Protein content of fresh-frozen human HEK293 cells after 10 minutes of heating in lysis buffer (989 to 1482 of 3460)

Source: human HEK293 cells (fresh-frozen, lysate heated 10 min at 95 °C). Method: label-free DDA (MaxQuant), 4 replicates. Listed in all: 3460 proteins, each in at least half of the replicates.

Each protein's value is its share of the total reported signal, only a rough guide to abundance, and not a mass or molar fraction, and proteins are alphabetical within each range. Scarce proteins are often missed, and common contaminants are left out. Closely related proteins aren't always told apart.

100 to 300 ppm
Symbol	Name
ACADM	Medium-chain specific acyl-CoA dehydrogenase, mitochondrial
ACSL3	Fatty acid CoA ligase Acsl3
ACTL6A	Actin-like protein 6A
AKR1A1	Aldo-keto reductase family 1 member A1
AP2A1	AP-2 complex subunit alpha-1
ARPC3	Actin-related protein 2/3 complex subunit 3
BAZ1B	Tyrosine-protein kinase BAZ1B
BCAS2	Pre-mRNA-splicing factor SPF27
BOP1	Ribosome biogenesis protein BOP1
BZW2	eIF5-mimic protein 1
CAPN2	Calpain-2 catalytic subunit
CDC73	Parafibromin
CDK4	Cyclin-dependent kinase 4
CLTB	Clathrin light chain B
CMBL	Carboxymethylenebutenolidase homolog
CNOT1	CCR4-NOT transcription complex subunit 1
COPS6	COP9 signalosome complex subunit 6
CSRP2	Cysteine and glycine-rich protein 2
DAZAP1	DAZ-associated protein 1
DDOST	Dolichyl-diphosphooligosaccharide--protein glycosyltransferase 48 kDa subunit
DDX24	ATP-dependent RNA helicase DDX24
DDX42	ATP-dependent RNA helicase DDX42
DNAJC9	DnaJ homolog subfamily C member 9
EBP	3-beta-hydroxysteroid-Delta(8),Delta(7)-isomerase
EDF1	Endothelial differentiation-related factor 1
EIF6	Eukaryotic translation initiation factor 6
EPHX1	Epoxide hydrolase 1
ERP29	Endoplasmic reticulum resident protein 29
ESYT1	Extended synaptotagmin-1
EXOSC6	Exosome complex component MTR3
GK/GK3	Glycerol kinase
GTF2F2	General transcription factor IIF subunit 2
HSP90AB4P	Putative heat shock protein HSP 90-beta 4
HSPA4L	Heat shock 70 kDa protein 4L
HTATSF1	17S U2 SnRNP complex component HTATSF1
INA	Alpha-internexin
ISYNA1	Inositol-3-phosphate synthase 1
LAS1L	Ribosomal biogenesis protein LAS1L
MACROH2A2	Core histone macro-H2A.2
MAZ	Myc-associated zinc finger protein
MCMBP	Mini-chromosome maintenance complex-binding protein
ME1	NADP-dependent malic enzyme
ME2	NAD-dependent malic enzyme, mitochondrial
MSH2	DNA mismatch repair protein Msh2
MTCH2	Mitochondrial carrier homolog 2
MTPN	Myotrophin
NDUFS1	NADH-ubiquinone oxidoreductase 75 kDa subunit, mitochondrial
NIP7	60S ribosome subunit biogenesis protein NIP7 homolog
NOC3L	Nucleolar complex protein 3 homolog
NPTN	Neuroplastin
OCIAD1	OCIA domain-containing protein 1
PCM1	Pericentriolar material 1 protein
PCNP	PEST proteolytic signal-containing nuclear protein
PEPD	Xaa-Pro dipeptidase
PFKL	ATP-dependent 6-phosphofructokinase, liver type
PGM1	Phosphoglucomutase-1
PHF6	PHD finger protein 6
POLR2B	DNA-directed RNA polymerase II subunit RPB2
PPP5C	Serine/threonine-protein phosphatase 5
PSMB2	Proteasome subunit beta type-2
PTPN11	Tyrosine-protein phosphatase non-receptor type 11
PYCR2	Pyrroline-5-carboxylate reductase 2
RAB14	Ras-related protein Rab-14
RBM12	RNA-binding protein 12
RBM22	Pre-mRNA-splicing factor RBM22
RFC2	Replication factor C subunit 2
RPLP1	Large ribosomal subunit protein P1
RRP15	RRP15-like protein
SARS2	Serine--tRNA ligase, mitochondrial
SEC61A1/SEC61A2	Protein transport protein Sec61 subunit alpha isoform 1
SEPTIN9	Septin-9
SMAP	Small acidic protein
SNAP23	Synaptosomal-associated protein 23
SNX2	Sorting nexin-2
SPART	Spartin
SRM	Spermidine synthase
SRP54	Signal recognition particle subunit SRP54
STX7	Syntaxin-7
SYAP1	Synapse-associated protein 1
TBL3	Transducin beta-like protein 3
TMEM33	Transmembrane protein 33
TOMM40	Mitochondrial import receptor subunit TOM40 homolog
TOMM70	Mitochondrial import receptor subunit TOM70
TRIR	Telomerase RNA component interacting RNase
TSN	Translin
TSR1	Pre-rRNA-processing protein TSR1 homolog
USO1	General vesicular transport factor p115
USP14	Ubiquitin carboxyl-terminal hydrolase 14
VAPB	Vesicle-associated membrane protein-associated protein B/C
VAT1	Synaptic vesicle membrane protein VAT-1 homolog
ZMPSTE24	CAAX prenyl protease 1 homolog

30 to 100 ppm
Gene	Name
AAMP	Angio-associated migratory cell protein
AARS2	Alanine--tRNA ligase, mitochondrial
AASDHPPT	L-aminoadipate-semialdehyde dehydrogenase-phosphopantetheinyl transferase
ABCD3	ATP-binding cassette sub-family D member 3
ACBD3	Golgi resident protein GCP60
ACOT7	Cytosolic acyl coenzyme A thioester hydrolase
ACP1	Low molecular weight phosphotyrosine protein phosphatase
ACTN1	Alpha-actinin-1
ADD1	Alpha-adducin
ADI1	Acireductone dioxygenase
ADK	Adenosine kinase
ADNP	Activity-dependent neuroprotector homeobox protein
AGK	Acylglycerol kinase, mitochondrial
AHCYL1	S-adenosylhomocysteine hydrolase-like protein 1
AIMP2	Aminoacyl tRNA synthase complex-interacting multifunctional protein 2
AIP	AH receptor-interacting protein
AK4	Adenylate kinase 4, mitochondrial
ALDH1A2	Retinal dehydrogenase 2
ALDH3A2	Aldehyde dehydrogenase family 3 member A2
ANP32B	Acidic leucine-rich nuclear phosphoprotein 32 family member B
AP1G1	AP-1 complex subunit gamma-1
AP1M1	AP-1 complex subunit mu-1
AP2B1	AP-2 complex subunit beta
ARF4	ADP-ribosylation factor 4
ARF5	ADP-ribosylation factor 5
ARL8A	ADP-ribosylation factor-like protein 8A
ARPC1A	Actin related protein 2/3 complex subunit 1A
ARPC4	Actin-related protein 2/3 complex subunit 4
ATAD1	Outer mitochondrial transmembrane helix translocase
ATP2B1	Plasma membrane calcium-transporting ATPase 1
ATP5MK	ATP synthase F(0) complex subunit k, mitochondrial
ATP6V1E1	V-type proton ATPase subunit E 1
ATXN10	Ataxin-10
BCCIP	BRCA2 and CDKN1A-interacting protein
BLVRA	Biliverdin reductase A
BPNT1	3'(2'),5'-bisphosphate nucleotidase 1
BRD2	Bromodomain-containing protein 2
BRD4	Bromodomain-containing protein 4
CA2	Carbonic anhydrase 2
CALD1	Caldesmon
CAPNS1	Calpain small subunit 1
CAPZA2	F-actin-capping protein subunit alpha-2
CARHSP1	Calcium-regulated heat-stable protein 1
CAT	Catalase
CBR3	Carbonyl reductase [NADPH] 3
CBX1	Chromobox protein homolog 1
CCAR1	Cell division cycle and apoptosis regulator protein 1
CCDC124	Coiled-coil domain-containing protein 124
CCDC86	Coiled-coil domain-containing protein 86
CCNB1	G2/mitotic-specific cyclin-B1
CD63	CD63 antigen
CDV3	Protein CDV3 homolog
CEBPZ	CCAAT/enhancer-binding protein zeta
CELF1	CUGBP Elav-like family member 1
CFL2	Cofilin-2
CHCHD2/CHCHD2P9	Coiled-coil-helix-coiled-coil-helix domain-containing protein 2
CIRBP	Cold-inducible RNA-binding protein
CLPP	ATP-dependent Clp protease proteolytic subunit, mitochondrial
CLPTM1	Putative lipid scramblase CLPTM1
CLPX	ATP-dependent clpX-like chaperone, mitochondrial
CLUH	Clustered mitochondria protein homolog
CMPK1	UMP-CMP kinase
CNDP2	Cytosolic non-specific dipeptidase
CNP	2',3'-cyclic-nucleotide 3'-phosphodiesterase
COA6	Cytochrome c oxidase assembly factor 6 homolog
COIL	Coilin
COPE	Coatomer subunit epsilon
COPG1	Coatomer subunit gamma-1
COPG2	Coatomer subunit gamma-2
COPS4	COP9 signalosome complex subunit 4
COPS5	COP9 signalosome complex subunit 5
COTL1	Coactosin-like protein
COX17	Cytochrome c oxidase copper chaperone
CPOX	Oxygen-dependent coproporphyrinogen-III oxidase, mitochondrial
CPSF7	Cleavage and polyadenylation specificity factor subunit 7
CPVL	Probable serine carboxypeptidase CPVL
CRKL	Crk-like protein
CRYZ	Quinone oxidoreductase
CSK	Tyrosine-protein kinase CSK
CSTF2	Cleavage stimulation factor subunit 2
CTNND1	Catenin delta-1
CTSB	Cathepsin B
CUL2	Cullin-2
CUL3	Cullin-3
CUL4A	Cullin-4A
CYB5A	Cytochrome b5
DBI	Acyl-CoA-binding protein
DBNL	Drebrin-like protein
DCAF13	DDB1- and CUL4-associated factor 13
DCTN1	Dynactin subunit 1
DCTN3	Dynactin subunit 3
DCXR	L-xylulose reductase
DDX20	Probable ATP-dependent RNA helicase DDX20
DDX47	Probable ATP-dependent RNA helicase DDX47
DDX54	ATP-dependent RNA helicase DDX54
DDX56	Probable ATP-dependent RNA helicase DDX56
DHCR24	Delta(24)-sterol reductase
DIABLO	Diablo IAP-binding mitochondrial protein
DIS3	Exosome complex exonuclease RRP44
DNAAF5	Dynein axonemal assembly factor 5
DNAJB1	DnaJ homolog subfamily B member 1
DNAJB11	DnaJ homolog subfamily B member 11
DNAJC2	DnaJ homolog subfamily C member 2
DNTTIP2	Deoxynucleotidyltransferase terminal-interacting protein 2
DPM3	Dolichol-phosphate mannosyltransferase subunit 3
DPYSL3	Dihydropyrimidinase-related protein 3
DRG1	Developmentally-regulated GTP-binding protein 1
DYNC1I2	Cytoplasmic dynein 1 intermediate chain 2
DYNC1LI1	Cytoplasmic dynein 1 light intermediate chain 1
DYNLRB1/DYNLRB2	Dynein light chain roadblock-type 1
ECI1	Enoyl-CoA delta isomerase 1, mitochondrial
EEF1E1	Eukaryotic translation elongation factor 1 epsilon-1
EFHD2	EF-hand domain-containing protein D2
EIF1/EIF1B	Eukaryotic translation initiation factor 1
EIF2AK2	Interferon-induced, double-stranded RNA-activated protein kinase
EIF2B1	Translation initiation factor eIF2B subunit alpha
EIF3M	Eukaryotic translation initiation factor 3 subunit M
EIF4G2	Eukaryotic translation initiation factor 4 gamma 2
EIF4G3	Eukaryotic translation initiation factor 4 gamma 3
ELAC2	Zinc phosphodiesterase ELAC protein 2
EMC2	ER membrane protein complex subunit 2
EMG1	Ribosomal RNA small subunit methyltransferase NEP1
EML4	Echinoderm microtubule-associated protein-like 4
EPB41	Protein 4.1
ERO1A	ERO1-like protein alpha
ERP44	Endoplasmic reticulum resident protein 44
EXOSC10	Exosome complex component 10
FAF2	FAS-associated factor 2
FAM136A	Protein FAM136A
FAM50A	Protein FAM50A
FAM98B	Protein FAM98B
FKBP10	Peptidyl-prolyl cis-trans isomerase FKBP10
FKBP5	Peptidyl-prolyl cis-trans isomerase FKBP5
FKBP8	Peptidyl-prolyl cis-trans isomerase FKBP8
FLOT2	Flotillin-2
GALNT2	Polypeptide N-acetylgalactosaminyltransferase 2
GAR1	H/ACA ribonucleoprotein complex subunit 1
GATAD2B	Transcriptional repressor p66-beta
GEMIN4	Gem-associated protein 4
GFPT1	Glutamine--fructose-6-phosphate aminotransferase [isomerizing] 1
GGCT	Gamma-glutamylcyclotransferase
GLA	Alpha-galactosidase A
GLS	Glutaminase kidney isoform, mitochondrial
GMFB	Glia maturation factor beta
GNA11	Guanine nucleotide-binding protein subunit alpha-11
GNAS	Guanine nucleotide-binding protein G(s) subunit alpha isoforms short
GNB2	Guanine nucleotide-binding protein G(I)/G(S)/G(T) subunit beta-2
GNL2	Nucleolar GTP-binding protein 2
GPATCH4	G patch domain-containing protein 4
GTF2F1	General transcription factor IIF subunit 1
H2AX/H2AC1	Histone H2AX
HADH	Hydroxyacyl-coenzyme A dehydrogenase, mitochondrial
HAGH	Hydroxyacylglutathione hydrolase, mitochondrial
HAT1	Histone acetyltransferase type B catalytic subunit
HBS1L	HBS1-like protein
HEATR1	HEAT repeat-containing protein 1
HEBP2	Heme-binding protein 2
HELLS	Lymphoid-specific helicase
HEXB	Beta-hexosaminidase subunit beta
HGS	Hepatocyte growth factor-regulated tyrosine kinase substrate
HIBCH	3-hydroxyisobutyryl-CoA hydrolase, mitochondrial
HMGN2	Non-histone chromosomal protein HMG-17
HMOX2	Heme oxygenase 2
HSPBP1	Hsp70-binding protein 1
IARS2	Isoleucine--tRNA ligase, mitochondrial
IDE	Insulin-degrading enzyme
IDH1	Isocitrate dehydrogenase [NADP] cytoplasmic
IDH2	Isocitrate dehydrogenase [NADP], mitochondrial
IGF2BP2	Insulin-like growth factor 2 mRNA-binding protein 2
IGF2BP3	Insulin-like growth factor 2 mRNA-binding protein 3
IK	Protein Red
IMPDH1	Inosine-5'-monophosphate dehydrogenase 1
IRF2BP2	Interferon regulatory factor 2-binding protein 2
ITPA	Inosine triphosphate pyrophosphatase
IVD	Isovaleryl-CoA dehydrogenase, mitochondrial
JUP	Junction plakoglobin
KCTD12	BTB/POZ domain-containing protein KCTD12
KIF4A	Chromosome-associated kinesin KIF4A
KPNA6	Importin subunit alpha-7
KRR1	KRR1 small subunit processome component homolog
LANCL1	Glutathione S-transferase LANCL1
LAP3	Cytosol aminopeptidase
LASP1	LIM and SH3 domain protein 1
LGALS3BP	Galectin-3-binding protein
LIG3	DNA ligase 3
LRRFIP1	Leucine-rich repeat flightless-interacting protein 1
LSM12	Protein LSM12
LSM4	U6 snRNA-associated Sm-like protein LSm4
LSM8	U6 snRNA-associated Sm-like protein LSm8
LUC7L	Putative RNA-binding protein Luc7-like 1
M0QYT0	RRM domain-containing protein
M6PR	Cation-dependent mannose-6-phosphate receptor
MACF1	Microtubule-actin cross-linking factor 1, isoforms 1/2/3/4/5
MAT2B	Methionine adenosyltransferase 2 subunit beta
MCCC2	Methylcrotonoyl-CoA carboxylase beta chain, mitochondrial
MDN1	Midasin
MESD	LRP chaperone MESD
MIX23	Protein MIX23
MLEC	Malectin
MMS19	MMS19 nucleotide excision repair protein homolog
MPST	3-mercaptopyruvate sulfurtransferase
MRE11	Double-strand break repair protein MRE11
MRI1	Methylthioribose-1-phosphate isomerase
MRPL19	Large ribosomal subunit protein bL19m
MRPL43	Large ribosomal subunit protein mL43
MRPS26	Small ribosomal subunit protein mS26
MRPS27	Small ribosomal subunit protein mS27
MRPS34	Small ribosomal subunit protein mS34
MRPS7	Small ribosomal subunit protein uS7m
MRPS9	Small ribosomal subunit protein uS9m
MSH6	DNA mismatch repair protein Msh6
MTA1	Metastasis-associated protein MTA1
MYCBP	c-Myc-binding protein
MYG1	MYG1 exonuclease
NANS	N-acetylneuraminate-9-phosphate synthase
NCAPD2	Condensin complex subunit 1
NCAPH	Condensin complex subunit 2
NCLN	BOS complex subunit NCLN
NDUFA10	NADH dehydrogenase [ubiquinone] 1 alpha subcomplex subunit 10, mitochondrial
NDUFA8	NADH dehydrogenase [ubiquinone] 1 alpha subcomplex subunit 8
NDUFAF2	NADH dehydrogenase [ubiquinone] 1 alpha subcomplex assembly factor 2
NDUFB10	NADH dehydrogenase [ubiquinone] 1 beta subcomplex subunit 10
NDUFS3	NADH dehydrogenase [ubiquinone] iron-sulfur protein 3, mitochondrial
NDUFS6	NADH dehydrogenase [ubiquinone] iron-sulfur protein 6, mitochondrial
NENF	Neudesin
NIFK	MKI67 FHA domain-interacting nucleolar phosphoprotein
NIPSNAP1	Protein NipSnap homolog 1
NOMO1	BOS complex subunit NOMO1
NOP10	H/ACA ribonucleoprotein complex subunit 3
NOP14	Nucleolar protein 14
NOVA2	RNA-binding protein Nova-2
NPM3	Nucleoplasmin-3
NRDC	Nardilysin
NSA2	Ribosome biogenesis protein NSA2 homolog
NT5DC1	5'-nucleotidase domain-containing protein 1
NUBP2	Cytosolic Fe-S cluster assembly factor NUBP2
NUDCD2	NudC domain-containing protein 2
NUDT19	Acyl-coenzyme A diphosphatase NUDT19
NUP107	Nuclear pore complex protein Nup107
NUP133	Nuclear pore complex protein Nup133
NUP153	Nuclear pore complex protein Nup153
NUP214	Nuclear pore complex protein Nup214
NUP37	Nucleoporin Nup37
NUP54	Nucleoporin p54
NUP85	Nuclear pore complex protein Nup85
NUP98	Nuclear pore complex protein Nup98-Nup96
NVL	Nuclear valosin-containing protein-like
OGT	UDP-N-acetylglucosamine--peptide N-acetylglucosaminyltransferase 110 kDa subunit
P4HA1	Prolyl 4-hydroxylase subunit alpha-1
PABPN1	Polyadenylate-binding protein 2
PACSIN2	Protein kinase C and casein kinase substrate in neurons protein 2
PAFAH1B3	Platelet-activating factor acetylhydrolase IB subunit alpha1
PAIP1	Polyadenylate-binding protein-interacting protein 1
PAK2	Serine/threonine-protein kinase PAK 2
PCBD1	Pterin-4-alpha-carbinolamine dehydratase
PDCD6	Programmed cell death protein 6
PEF1	Peflin
PEG10	Retrotransposon-derived protein PEG10
PFDN1	Prefoldin subunit 1
PFDN5	Prefoldin subunit 5
PFDN6	Prefoldin subunit 6
PGM3	Phosphoacetylglucosamine mutase
PGRMC2	Membrane-associated progesterone receptor component 2
PHIP	PH-interacting protein
PIN1	Peptidyl-prolyl cis-trans isomerase NIMA-interacting 1
PLAA	Phospholipase A-2-activating protein
PLRG1	Pleiotropic regulator 1
PM20D2	Xaa-Arg dipeptidase
POLDIP3	Polymerase delta-interacting protein 3
POLR2A	DNA-directed RNA polymerase II subunit RPB1
POLR2E	DNA-directed RNA polymerases I, II, and III subunit RPABC1
POLR2H	DNA-directed RNA polymerases I, II, and III subunit RPABC3
PPAN	Suppressor of SWI4 1 homolog
PPIL4	Peptidyl-prolyl cis-trans isomerase-like 4
PPP1CB	Serine/threonine-protein phosphatase PP1-beta catalytic subunit
PPP1R12A	Protein phosphatase 1 regulatory subunit 12A
PPT1	Palmitoyl-protein thioesterase 1
PQBP1	Polyglutamine-binding protein 1
PREP	Prolyl endopeptidase
PRKAR2A	cAMP-dependent protein kinase type II-alpha regulatory subunit
PRP4K	Serine/threonine-protein kinase PRP4 homolog
PRPF3	U4/U6 small nuclear ribonucleoprotein Prp3
PRPF38A	Pre-mRNA-splicing factor 38A
PRPF4	U4/U6 small nuclear ribonucleoprotein Prp4
PSMB3	Proteasome subunit beta type-3
PSMB4	Proteasome subunit beta type-4
PSMD10	26S proteasome non-ATPase regulatory subunit 10
PSMD14	26S proteasome non-ATPase regulatory subunit 14
PSMD9	26S proteasome non-ATPase regulatory subunit 9
PSME2	Proteasome activator complex subunit 2
PUM3	Pumilio homolog 3
PWP2	Periodic tryptophan protein 2 homolog
RAB10	Ras-related protein Rab-10
RAB18	Ras-related protein Rab-18
RAB2A	Ras-related protein Rab-2A
RAB35	Ras-related protein Rab-35
RAB6A	Ras-related protein Rab-6A
RAB8A	Ras-related protein Rab-8A
RALA	Ras-related protein Ral-A
RANBP3	Ran-binding protein 3
RBM15	RNA-binding protein 15
RBM26	RNA-binding protein 26
RBM28	RNA-binding protein 28
RBM34	RNA-binding protein 34
RECQL	ATP-dependent DNA helicase Q1
RFC3	Replication factor C subunit 3
RFC5	Replication factor C subunit 5
RIF1	Telomere-associated protein RIF1
RLIG1	RNA ligase 1
RNF40	E3 ubiquitin-protein ligase BRE1B
RNPEP	Aminopeptidase B
RPL26L1	Ribosomal protein uL24-like
RPL7L1	Ribosomal protein uL30-like
RTN1	Reticulon-1
SACM1L	Phosphatidylinositol-3-phosphatase SAC1
SAFB2	Scaffold attachment factor B2
SAMHD1	Deoxynucleoside triphosphate triphosphohydrolase SAMHD1
SART3	Spliceosome associated factor 3, U4/U6 recycling protein
SCAF4	SR-related and CTD-associated factor 4
SCAMP3	Secretory carrier-associated membrane protein 3
SDF2L1	Stromal cell-derived factor 2-like protein 1
SDF4	45 kDa calcium-binding protein
SEC23B	Protein transport protein Sec23B
SEC23IP	SEC23-interacting protein
SEC62	Translocation protein SEC62
SEC63	Translocation protein SEC63 homolog
SF3A2	Splicing factor 3A subunit 2
SF3B6	Splicing factor 3B subunit 6
SH3GL1	Endophilin-A2
SHTN1	Shootin-1
SKIC8	Superkiller complex protein 8
SLC25A1	Tricarboxylate transport protein, mitochondrial
SLC25A11	Mitochondrial 2-oxoglutarate/malate carrier protein
SLK	STE20-like serine/threonine-protein kinase
SMCHD1	Structural maintenance of chromosomes flexible hinge domain-containing protein 1
SMNDC1	Survival of motor neuron-related-splicing factor 30
SMS	Spermine synthase
SNRPE	Small nuclear ribonucleoprotein E
SNX3	Sorting nexin-3
SRPRA	Signal recognition particle receptor subunit alpha
SRSF10	Serine/arginine-rich splicing factor 10
SRSF11	Serine/arginine-rich splicing factor 11
SRSF5	Serine/arginine-rich splicing factor 5
STAG2	Cohesin subunit SA-2
SUPT6H	Transcription elongation factor SPT6
SYMPK	Symplekin
TAF15	TATA-binding protein-associated factor 2N
TBCE	Tubulin-specific chaperone E
TBRG4	FAST kinase domain-containing protein 4
TEX10	Testis-expressed protein 10
THOC1	THO complex subunit 1
THOC2	THO complex subunit 2
THOC6	THO complex subunit 6
THOP1	Thimet oligopeptidase
TIMM13	Mitochondrial import inner membrane translocase subunit Tim13
TIMM8B	Mitochondrial import inner membrane translocase subunit Tim8 B
TJP1	Tight junction protein 1
TM9SF3	Transmembrane 9 superfamily member 3
TMED10	Transmembrane emp24 domain-containing protein 10
TMED2	Transmembrane emp24 domain-containing protein 2
TMED9	Transmembrane emp24 domain-containing protein 9
TMSB10	Thymosin beta-10
TOP2B	DNA topoisomerase 2-beta
TOR1AIP1	Torsin-1A-interacting protein 1
TOR1AIP2	Torsin-1A-interacting protein 2
TPM1	Tropomyosin 1
TPM2	Tropomyosin beta chain
TRA2A	Transformer-2 protein homolog alpha
TRAPPC3	Trafficking protein particle complex subunit 3
TRIM25	E3 ubiquitin/ISG15 ligase TRIM25
TRMT112	Multifunctional methyltransferase subunit TRM112-like protein
TST	Thiosulfate sulfurtransferase
TTC1	Tetratricopeptide repeat protein 1
TUBB8	Tubulin beta-8 chain
TWF1	Twinfilin-1
TXLNG	Gamma-taxilin
TXNDC17	Thioredoxin domain-containing protein 17
UBE2E1	Ubiquitin-conjugating enzyme E2 E1
UBE2I	SUMO-conjugating enzyme UBC9
UBE2S	Ubiquitin-conjugating enzyme E2 S
UBLCP1	Ubiquitin-like domain-containing CTD phosphatase 1
UBXN1	UBX domain-containing protein 1
UCHL3	Ubiquitin carboxyl-terminal hydrolase isozyme L3
UQCRB	Cytochrome b-c1 complex subunit 7
USP10	Ubiquitin carboxyl-terminal hydrolase 10
VAMP3/VAMP2	Vesicle-associated membrane protein 3
VRK1	Serine/threonine-protein kinase VRK1
WBP11	WW domain-binding protein 11
WDR1	WD repeat-containing protein 1
WDR12	Ribosome biogenesis protein WDR12
WDR36	WD repeat-containing protein 36
WDR5	WD repeat-containing protein 5
WDR82	WD repeat-containing protein 82
WNK1	Serine/threonine-protein kinase WNK1
XAB2	Pre-mRNA-splicing factor SYF1
XPO7	Exportin-7
YLPM1	YLP motif-containing protein 1
YY1	Transcriptional repressor protein YY1
ZC3H15	Zinc finger CCCH domain-containing protein 15
ZC3H18	Zinc finger CCCH domain-containing protein 18
ZC3HAV1	Zinc finger CCCH-type antiviral protein 1
ZNF428	Zinc finger protein 428
ZRANB2	Zinc finger Ran-binding domain-containing protein 2